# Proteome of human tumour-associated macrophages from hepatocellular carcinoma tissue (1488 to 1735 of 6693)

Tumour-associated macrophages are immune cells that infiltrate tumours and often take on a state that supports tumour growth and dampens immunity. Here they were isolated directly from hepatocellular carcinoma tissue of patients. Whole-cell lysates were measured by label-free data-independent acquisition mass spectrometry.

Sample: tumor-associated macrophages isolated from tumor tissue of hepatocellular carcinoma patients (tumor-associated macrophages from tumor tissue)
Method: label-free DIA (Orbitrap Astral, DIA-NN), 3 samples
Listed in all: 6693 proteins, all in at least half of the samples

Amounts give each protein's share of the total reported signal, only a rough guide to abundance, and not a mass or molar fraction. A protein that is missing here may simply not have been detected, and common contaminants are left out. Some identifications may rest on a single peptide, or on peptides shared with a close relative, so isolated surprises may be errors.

| rank | symbol | protein id | protein | share (ppm) |
| --- | --- | --- | --- | --- |
| 1488 | HK3 | P52790 | Hexokinase-3 | 93 |
| 1489 | ZNF638 | Q14966 | Zinc finger protein 638 | 93 |
| 1490 | GAREM2 | Q75VX8 | GRB2-associated and regulator of MAPK protein 2 | 93 |
| 1491 | EXOSC10 | Q01780 | Exosome complex component 10 | 93 |
| 1492 | CD109 | Q6YHK3 | CD109 antigen | 93 |
| 1493 | RANGAP1 | P46060 | Ran GTPase-activating protein 1 | 93 |
| 1494 | RRP1 | P56182 | Ribosomal RNA processing protein 1 homolog A | 93 |
| 1495 | SMARCB1 | Q12824 | SWI/SNF-related matrix-associated actin-dependent regulator of chromatin subfamily B member 1 | 93 |
| 1496 | RPS26 | P62854 | Small ribosomal subunit protein eS26 | 93 |
| 1497 | CACYBP | Q9HB71 | Calcyclin-binding protein | 93 |
| 1498 | DNAJC8 | O75937 | DnaJ homolog subfamily C member 8 | 93 |
| 1499 | RIDA | P52758 | 2-iminobutanoate/2-iminopropanoate deaminase | 92 |
| 1500 | PHF10 | Q8WUB8 | PHD finger protein 10 | 92 |
| 1501 | MTA2 | O94776 | Metastasis-associated protein MTA2 | 92 |
| 1502 | CDKN2AIPNL | Q96HQ2 | CDKN2AIP N-terminal-like protein | 92 |
| 1503 | RRP9 | O43818 | U3 small nucleolar RNA-interacting protein 2 | 92 |
| 1504 | PRCP | B3KR26 | Prolylcarboxypeptidase | 92 |
| 1505 | PGRMC2 | O15173 | Membrane-associated progesterone receptor component 2 | 92 |
| 1506 | SEC13 | P55735 | Protein SEC13 homolog | 92 |
| 1507 | CHAMP1 | Q96JM3 | Chromosome alignment-maintaining phosphoprotein 1 | 92 |
| 1508 | WDR74 | Q6RFH5 | WD repeat-containing protein 74 | 92 |
| 1509 | NDUFS7 | O75251 | NADH dehydrogenase [ubiquinone] iron-sulfur protein 7, mitochondrial | 92 |
| 1510 | SF3B5 | Q9BWJ5 | Splicing factor 3B subunit 5 | 92 |
| 1511 | PSMD14 | O00487 | 26S proteasome non-ATPase regulatory subunit 14 | 92 |
| 1512 | MCCC2 | Q9HCC0 | Methylcrotonoyl-CoA carboxylase beta chain, mitochondrial | 91 |
| 1513 | STAT1 | P42224 | Signal transducer and activator of transcription 1-alpha/beta | 91 |
| 1514 | POGLUT3 | Q7Z4H8 | Protein O-glucosyltransferase 3 | 91 |
| 1515 | NIPSNAP2 | O75323 | Protein NipSnap homolog 2 | 91 |
| 1516 | MCCC1 | Q96RQ3 | Methylcrotonoyl-CoA carboxylase subunit alpha, mitochondrial | 91 |
| 1517 | STMN2 | Q93045 | Stathmin-2 | 91 |
| 1518 | HEBP2 | Q9Y5Z4 | Heme-binding protein 2 | 91 |
| 1519 | PSMB8 | P28062 | Proteasome subunit beta type-8 | 91 |
| 1520 | BCKDHA | P12694 | 2-oxoisovalerate dehydrogenase subunit alpha, mitochondrial | 91 |
| 1521 | GPC1 | P35052 | Glypican-1 | 91 |
| 1522 | RPL21 | P46778 | Large ribosomal subunit protein eL21 | 91 |
| 1523 | OTUB1 | Q96FW1 | Ubiquitin thioesterase OTUB1 | 90 |
| 1524 | TIMM50 | Q3ZCQ8 | Mitochondrial import inner membrane translocase subunit TIM50 | 90 |
| 1525 | NFS1 | Q9Y697 | Cysteine desulfurase | 90 |
| 1526 | ATP5PB | P24539 | ATP synthase peripheral stalk subunit b, mitochondrial | 90 |
| 1527 | CD99 | P14209 | CD99 antigen | 90 |
| 1528 | RPL14 | P50914 | Large ribosomal subunit protein eL14 | 90 |
| 1529 | TMED5 | Q9Y3A6 | Transmembrane emp24 domain-containing protein 5 | 90 |
| 1530 | PFKP | Q01813 | ATP-dependent 6-phosphofructokinase, platelet type | 90 |
| 1531 | SOWAHB | A6NEL2 | Ankyrin repeat domain-containing protein SOWAHB | 90 |
| 1532 | STXBP3 | O00186 | Syntaxin-binding protein 3 | 89 |
| 1533 | IMPA1 | P29218 | Inositol monophosphatase 1 | 89 |
| 1534 | OR1M1 | Q8NGA1 | Olfactory receptor 1M1 | 89 |
| 1535 | ERVK-8 | P63122 | Endogenous retrovirus group K member 8 Pro protein | 89 |
| 1536 | TNKS | O95271 | Poly [ADP-ribose] polymerase tankyrase-1 | 89 |
| 1537 | TM9SF3 | Q9HD45 | Transmembrane 9 superfamily member 3 | 89 |
| 1538 | TMX3 | Q96JJ7 | Protein disulfide-isomerase TMX3 | 88 |
| 1539 | SCPEP1 | Q9HB40 | Retinoid-inducible serine carboxypeptidase | 88 |
| 1540 | RALB | P11234 | Ras-related protein Ral-B | 88 |
| 1541 | PQBP1 | O60828 | Polyglutamine-binding protein 1 | 88 |
| 1542 | TXNDC17 | Q9BRA2 | Thioredoxin domain-containing protein 17 | 88 |
| 1543 | SEC24C | P53992 | Protein transport protein Sec24C | 88 |
| 1544 | ARF4 | P18085 | ADP-ribosylation factor 4 | 88 |
| 1545 | SLC3A2 | A0A7P0TBF8 | Solute carrier family 3 member 2 | 88 |
| 1546 | MKI67 | P46013 | Proliferation marker protein Ki-67 | 88 |
| 1547 | THBS1 | P07996 | Thrombospondin-1 | 88 |
| 1548 | FAF2 | Q96CS3 | FAS-associated factor 2 | 88 |
| 1549 | UXS1 | Q8NBZ7 | UDP-glucuronic acid decarboxylase 1 | 88 |
| 1550 | HRG | P04196 | Histidine-rich glycoprotein | 88 |
| 1551 | APMAP | Q9HDC9 | Adipocyte plasma membrane-associated protein | 87 |
| 1552 | GORASP1 | Q9BQQ3 | Golgi reassembly-stacking protein 1 | 87 |
| 1553 | FUCA1 | P04066 | Tissue alpha-L-fucosidase | 87 |
| 1554 | MCM5 | P33992 | DNA replication licensing factor MCM5 | 87 |
| 1555 | MRE11 | P49959 | Double-strand break repair protein MRE11 | 87 |
| 1556 | PPIG | Q13427 | Peptidyl-prolyl cis-trans isomerase G | 87 |
| 1557 | EXOSC6 | Q5RKV6 | Exosome complex component MTR3 | 87 |
| 1558 | GATAD2B | Q8WXI9 | Transcriptional repressor p66-beta | 87 |
| 1559 | GTF2IRD2B | Q6EKJ0 | General transcription factor II-I repeat domain-containing protein 2B | 87 |
| 1560 | FAH | P16930 | Fumarylacetoacetase | 87 |
| 1561 | G3BP1 | Q13283 | Ras GTPase-activating protein-binding protein 1 | 87 |
| 1562 | A0A8V8TQA6 | A0A8V8TQA6 | Cyclin-dependent kinase-like 3 | 87 |
| 1563 | RTN3 | O95197 | Reticulon-3 | 87 |
| 1564 | PML | P29590 | Protein PML | 87 |
| 1565 | SDHAF4 | Q5VUM1 | Succinate dehydrogenase assembly factor 4, mitochondrial | 86 |
| 1566 | IQGAP2 | Q13576 | Ras GTPase-activating-like protein IQGAP2 | 86 |
| 1567 | H3BNC9 | H3BNC9 | Small ribosomal subunit protein eS17 | 86 |
| 1568 | SAE1 | Q9UBE0 | SUMO-activating enzyme subunit 1 | 86 |
| 1569 | PSMB2 | P49721 | Proteasome subunit beta type-2 | 86 |
| 1570 | GPD2 | P43304 | Glycerol-3-phosphate dehydrogenase, mitochondrial | 86 |
| 1571 | POLR1C | O15160 | DNA-directed RNA polymerases I and III subunit RPAC1 | 86 |
| 1572 | DNM1L | H0YI79 | Dynamin-1-like protein | 86 |
| 1573 | ARID1A | O14497 | AT-rich interactive domain-containing protein 1A | 86 |
| 1574 | MRPS2 | Q9Y399 | Small ribosomal subunit protein uS2m | 86 |
| 1575 | ECHDC1 | Q9NTX5 | Ethylmalonyl-CoA decarboxylase | 86 |
| 1576 | WDR5 | P61964 | WD repeat-containing protein 5 | 86 |
| 1577 | MYH14 | Q7Z406 | Myosin-14 | 86 |
| 1578 | H1-0 | P07305 | Histone H1.0 | 86 |
| 1579 | CSTF3 | Q12996 | Cleavage stimulation factor subunit 3 | 85 |
| 1580 | AKR7L | Q8NHP1 | Aflatoxin B1 aldehyde reductase member 4 | 85 |
| 1581 | IK | Q13123 | Protein Red | 85 |
| 1582 | AP2S1 | P53680 | AP-2 complex subunit sigma | 85 |
| 1583 | LUM | P51884 | Lumican | 85 |
| 1584 | PRPS1 | P60891 | Ribose-phosphate pyrophosphokinase 1 | 85 |
| 1585 | SPCS2 | Q15005 | Signal peptidase complex subunit 2 | 85 |
| 1586 | ARGLU1 | Q9NWB6 | Arginine and glutamate-rich protein 1 | 85 |
| 1587 | TMEM184C | Q9NVA4 | Transmembrane protein 184C | 85 |
| 1588 | TBL2 | Q9Y4P3 | Transducin beta-like protein 2 | 85 |
| 1589 | RO60 | P10155 | RNA-binding protein RO60 | 85 |
| 1590 | RBM17 | Q96I25 | Splicing factor 45 | 84 |
| 1591 | TMED7 | Q9Y3B3 | Transmembrane emp24 domain-containing protein 7 | 84 |
| 1592 | CAST | A0A6Q8PFL0 | Calpastatin | 84 |
| 1593 | LRRIQ4 | A6NIV6 | Leucine-rich repeat and IQ domain-containing protein 4 | 84 |
| 1594 | CTNNBL1 | Q8WYA6 | Beta-catenin-like protein 1 | 84 |
| 1595 | LAT2 | Q9GZY6 | Linker for activation of T-cells family member 2 | 84 |
| 1596 | DPF2 | Q92785 | Zinc finger protein ubi-d4 | 84 |
| 1597 | CPNE3 | O75131 | Copine-3 | 84 |
| 1598 | SRGN | P10124 | Serglycin | 84 |
| 1599 | RPL8 | P62917 | Large ribosomal subunit protein uL2 | 84 |
| 1600 | PFDN1 | O60925 | Prefoldin subunit 1 | 84 |
| 1601 | DYNLL1 | P63167 | Dynein light chain 1, cytoplasmic | 84 |
| 1602 | HDGFL2 | Q7Z4V5 | Hepatoma-derived growth factor-related protein 2 | 84 |
| 1603 | MTHFR | P42898 | Methylenetetrahydrofolate reductase (NADPH) | 84 |
| 1604 | RPL32 | P62910 | Large ribosomal subunit protein eL32 | 84 |
| 1605 | PTGS2 | P35354 | Prostaglandin G/H synthase 2 | 83 |
| 1606 | AKAP8L | Q9ULX6 | A-kinase anchor protein 8-like | 83 |
| 1607 | TYMP | A0A494C0L6 | Thymidine phosphorylase | 83 |
| 1608 | ACTN2 | A0A494C0Q3 | Actinin alpha 2 | 83 |
| 1609 | LARS1 | Q9P2J5 | Leucine--tRNA ligase, cytoplasmic | 83 |
| 1610 | GUK1 | B1ANH0 | guanylate kinase | 83 |
| 1611 | PWP1 | Q13610 | Periodic tryptophan protein 1 homolog | 83 |
| 1612 | RPS17 | P08708 | Small ribosomal subunit protein eS17 | 83 |
| 1613 | HMGB3 | O15347 | High mobility group protein B3 | 83 |
| 1614 | CXCL8 | P10145 | Interleukin-8 | 83 |
| 1615 | SP100 | P23497 | Nuclear autoantigen Sp-100 | 83 |
| 1616 | UBE2V1 | Q13404 | Ubiquitin-conjugating enzyme E2 variant 1 | 83 |
| 1617 | FAM193B | Q96PV7 | Protein FAM193B | 83 |
| 1618 | EXOSC2 | Q13868 | Exosome complex component RRP4 | 83 |
| 1619 | CRAT | P43155 | Carnitine O-acetyltransferase | 83 |
| 1620 | PSMB3 | P49720 | Proteasome subunit beta type-3 | 82 |
| 1621 | NDUFA9 | Q16795 | NADH dehydrogenase [ubiquinone] 1 alpha subcomplex subunit 9, mitochondrial | 82 |
| 1622 | MRPL43 | Q8N983 | Large ribosomal subunit protein mL43 | 82 |
| 1623 | SRM | P19623 | Spermidine synthase | 82 |
| 1624 | ANO5 | Q75V66 | Anoctamin-5 | 82 |
| 1625 | ATOX1 | E5RGN3 | Copper transport protein ATOX1 | 82 |
| 1626 | PSMD3 | O43242 | 26S proteasome non-ATPase regulatory subunit 3 | 82 |
| 1627 | MMUT | P22033 | Methylmalonyl-CoA mutase, mitochondrial | 82 |
| 1628 | UBLCP1 | Q8WVY7 | Ubiquitin-like domain-containing CTD phosphatase 1 | 82 |
| 1629 | GADD45GIP1 | Q8TAE8 | Large ribosomal subunit protein mL64 | 82 |
| 1630 | TLE1 | A0A669KAE5 | TLE family member 1, transcriptional corepressor | 82 |
| 1631 | TMEM109 | Q9BVC6 | Voltage-gated monoatomic cation channel TMEM109 | 82 |
| 1632 | GTF3C2 | Q8WUA4 | General transcription factor 3C polypeptide 2 | 82 |
| 1633 | CROCC | Q5TZA2 | Rootletin | 82 |
| 1634 | NUP88 | Q99567 | Nuclear pore complex protein Nup88 | 82 |
| 1635 | ALDH1L2 | Q3SY69 | Mitochondrial 10-formyltetrahydrofolate dehydrogenase | 82 |
| 1636 | SEC11A | P67812 | Signal peptidase complex catalytic subunit SEC11A | 82 |
| 1637 | GRHPR | Q9UBQ7 | Glyoxylate reductase/hydroxypyruvate reductase | 82 |
| 1638 | ENO3 | P13929 | Beta-enolase | 81 |
| 1639 | WBP2 | Q969T9 | WW domain-binding protein 2 | 81 |
| 1640 | NIBAN2 | Q96TA1 | Protein Niban 2 | 81 |
| 1641 | API5 | Q9BZZ5 | Apoptosis inhibitor 5 | 81 |
| 1642 | SMARCD2 | Q92925 | SWI/SNF-related matrix-associated actin-dependent regulator of chromatin subfamily D member 2 | 81 |
| 1643 | CYB5B | O43169 | Cytochrome b5 type B | 81 |
| 1644 | MRPL13 | Q9BYD1 | Large ribosomal subunit protein uL13m | 81 |
| 1645 | ACOT8 | E9PJN0 | palmitoyl-CoA hydrolase | 81 |
| 1646 | NOC2L | Q9Y3T9 | Nucleolar complex protein 2 homolog | 81 |
| 1647 | DNPH1 | O43598 | 5-hydroxymethyl-dUMP N-hydrolase | 81 |
| 1648 | NUP58 | Q9BVL2 | Nucleoporin p58/p45 | 81 |
| 1649 | HDLBP | Q00341 | Vigilin | 81 |
| 1650 | HAGH | Q16775 | Hydroxyacylglutathione hydrolase, mitochondrial | 81 |
| 1651 | VPS26A | O75436 | Vacuolar protein sorting-associated protein 26A | 81 |
| 1652 | DBN1 | Q16643 | Drebrin | 81 |
| 1653 | SNRPD1 | P62314 | Small nuclear ribonucleoprotein Sm D1 | 81 |
| 1654 | CSRP1 | P21291 | Cysteine and glycine-rich protein 1 | 81 |
| 1655 | FEN1 | P39748 | Flap endonuclease 1 | 81 |
| 1656 | SLC25A20 | O43772 | Mitochondrial carnitine/acylcarnitine carrier protein | 81 |
| 1657 | PABPC1L2A | Q5JQF8 | Polyadenylate-binding protein 1-like 2 | 81 |
| 1658 | PRPF3 | O43395 | U4/U6 small nuclear ribonucleoprotein Prp3 | 81 |
| 1659 | EIF1AX | P47813 | Eukaryotic translation initiation factor 1A, X-chromosomal | 81 |
| 1660 | ABR | I3L4Y1 | Active breakpoint cluster region-related protein | 81 |
| 1661 | GATC | O43716 | Glutamyl-tRNA(Gln) amidotransferase subunit C, mitochondrial | 80 |
| 1662 | POLDIP2 | Q9Y2S7 | Polymerase delta-interacting protein 2 | 80 |
| 1663 | AKR1A1 | P14550 | Aldo-keto reductase family 1 member A1 | 80 |
| 1664 | EIF4EBP1 | Q13541 | Eukaryotic translation initiation factor 4E-binding protein 1 | 80 |
| 1665 | GOSR2 | O14653 | Golgi SNAP receptor complex member 2 | 80 |
| 1666 | DNAJA2 | O60884 | DnaJ homolog subfamily A member 2 | 80 |
| 1667 | INVS | Q9Y283 | Inversin | 80 |
| 1668 | PNMA2 | Q9UL42 | Paraneoplastic antigen Ma2 | 80 |
| 1669 | ZC3H14 | Q6PJT7 | Zinc finger CCCH domain-containing protein 14 | 80 |
| 1670 | SLC25A18 | Q9H1K4 | Mitochondrial glutamate carrier 2 | 80 |
| 1671 | CHD3 | Q12873 | Chromodomain-helicase-DNA-binding protein 3 | 79 |
| 1672 | PDLIM7 | Q9NR12 | PDZ and LIM domain protein 7 | 79 |
| 1673 | CCDC134 | Q9H6E4 | Coiled-coil domain-containing protein 134 | 79 |
| 1674 | MMP2 | P08253 | 72 kDa type IV collagenase | 79 |
| 1675 | HYPK | Q9NX55 | Huntingtin-interacting protein K | 79 |
| 1676 | REEP5 | Q00765 | Receptor expression-enhancing protein 5 | 79 |
| 1677 | NPTN | Q9Y639 | Neuroplastin | 79 |
| 1678 | ZNF593 | O00488 | Zinc finger protein 593 | 79 |
| 1679 | PPP1R14B | Q96C90 | Protein phosphatase 1 regulatory subunit 14B | 79 |
| 1680 | CREB1 | P16220 | Cyclic AMP-responsive element-binding protein 1 | 79 |
| 1681 | PYGB | P11216 | Glycogen phosphorylase, brain form | 79 |
| 1682 | NAT10 | Q9H0A0 | RNA cytidine acetyltransferase | 79 |
| 1683 | MYBBP1A | Q9BQG0 | Myb-binding protein 1A | 79 |
| 1684 | AGPS | A0A7P0T984 | Alkylglycerone-phosphate synthase | 79 |
| 1685 | MRPL58 | Q14197 | Large ribosomal subunit protein mL62 | 79 |
| 1686 | NACA4P | Q9BZK3 | Putative nascent polypeptide-associated complex subunit alpha-like protein | 78 |
| 1687 | CCDC86 | Q9H6F5 | Coiled-coil domain-containing protein 86 | 78 |
| 1688 | CWC15 | Q9P013 | Spliceosome-associated protein CWC15 homolog | 78 |
| 1689 | RFX5 | P48382 | DNA-binding protein RFX5 | 78 |
| 1690 | MRTFB | Q9ULH7 | Myocardin-related transcription factor B | 78 |
| 1691 | SYTL2 | A0A8J9FM55 | Synaptotagmin like 2 | 78 |
| 1692 | MYH8 | P13535 | Myosin-8 | 78 |
| 1693 | RPF2 | Q9H7B2 | Ribosome production factor 2 homolog | 78 |
| 1694 | PI4K2A | Q9BTU6 | Phosphatidylinositol 4-kinase type 2-alpha | 78 |
| 1695 | CNN2 | Q99439 | Calponin-2 | 78 |
| 1696 | ATXN2L | Q8WWM7 | Ataxin-2-like protein | 78 |
| 1697 | HMG20A | Q9NP66 | High mobility group protein 20A | 78 |
| 1698 | UBR2 | Q8IWV8 | E3 ubiquitin-protein ligase UBR2 | 78 |
| 1699 | SPR | P35270 | Sepiapterin reductase | 78 |
| 1700 | SFSWAP | Q12872 | Splicing factor, suppressor of white-apricot homolog | 78 |
| 1701 | CORO1C | Q9ULV4 | Coronin-1C | 77 |
| 1702 | MRPS35 | P82673 | Small ribosomal subunit protein mS35 | 77 |
| 1703 | EIF3G | O75821 | Eukaryotic translation initiation factor 3 subunit G | 77 |
| 1704 | IL4I1 | Q96RQ9 | L-amino-acid oxidase | 77 |
| 1705 | CFI | P05156 | Complement factor I | 77 |
| 1706 | MRPS31 | Q92665 | Small ribosomal subunit protein mS31 | 77 |
| 1707 | PSMB6 | P28072 | Proteasome subunit beta type-6 | 77 |
| 1708 | ABHD14B | Q96IU4 | Putative protein-lysine deacylase ABHD14B | 77 |
| 1709 | CISD1 | Q9NZ45 | CDGSH iron-sulfur domain-containing protein 1 | 77 |
| 1710 | PCCA | P05165 | Propionyl-CoA carboxylase alpha chain, mitochondrial | 77 |
| 1711 | COPZ1 | P61923 | Coatomer subunit zeta-1 | 77 |
| 1712 | SPECC1L | Q69YQ0 | Cytospin-A | 77 |
| 1713 | SLC12A4 | Q9UP95 | Solute carrier family 12 member 4 | 77 |
| 1714 | TNS3 | A0A994J537 | Tensin 3 | 77 |
| 1715 | ADNP | Q9H2P0 | Activity-dependent neuroprotector homeobox protein | 77 |
| 1716 | CUTC | Q9NTM9 | Copper homeostasis protein cutC homolog | 77 |
| 1717 | NUP133 | Q8WUM0 | Nuclear pore complex protein Nup133 | 77 |
| 1718 | TMCO1 | Q9UM00 | Calcium load-activated calcium channel | 77 |
| 1719 | DNM2 | P50570 | Dynamin-2 | 76 |
| 1720 | PSMD6 | Q15008 | 26S proteasome non-ATPase regulatory subunit 6 | 76 |
| 1721 | BID | P55957 | BH3-interacting domain death agonist | 76 |
| 1722 | RBM22 | Q9NW64 | Pre-mRNA-splicing factor RBM22 | 76 |
| 1723 | PEDS1-UBE2V1 | I3L0A0 | HCG2044781 | 76 |
| 1724 | COPA | P53621 | Coatomer subunit alpha | 76 |
| 1725 | LYAR | Q9NX58 | Cell growth-regulating nucleolar protein | 76 |
| 1726 | ATP2A3 | Q93084 | Sarcoplasmic/endoplasmic reticulum calcium ATPase 3 | 76 |
| 1727 | CBR1 | P16152 | Carbonyl reductase [NADPH] 1 | 76 |
| 1728 | HMOX1 | P09601 | Heme oxygenase 1 | 76 |
| 1729 | MRPS6 | P82932 | Small ribosomal subunit protein bS6m | 75 |
| 1730 | PES1 | O00541 | Pescadillo homolog | 75 |
| 1731 | MECP2 | P51608 | Methyl-CpG-binding protein 2 | 75 |
| 1732 | PABPC3 | Q9H361 | Polyadenylate-binding protein 3 | 75 |
| 1733 | MYH4 | Q9Y623 | Myosin-4 | 75 |
| 1734 | TOMM70 | O94826 | Mitochondrial import receptor subunit TOM70 | 75 |
| 1735 | ERLEC1 | A0A8I5KXV7 | Endoplasmic reticulum lectin | 75 |